**Cer 18:1;O/16:0**

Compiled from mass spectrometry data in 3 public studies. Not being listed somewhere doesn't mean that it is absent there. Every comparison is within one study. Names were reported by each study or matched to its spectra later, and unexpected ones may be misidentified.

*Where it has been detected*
liver (Homo sapiens); 1 study
blood plasma (Homo sapiens); 1 study
urine (Homo sapiens); 1 study
subcutaneous adipose tissue (Homo sapiens); 1 study
visceral adipose tissue (Homo sapiens); 1 study
bone marrow-derived macrophages (Mus musculus); 1 study

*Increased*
cirrhosis vs normal liver histology [blood plasma from adult patients undergoing surgery]: 1.6x (n=20)
hippuric acid pre-treatment vs none, both stimulated with LPS plus IFNγ [bone marrow-derived macrophages from mice]: 1.7x (n=4)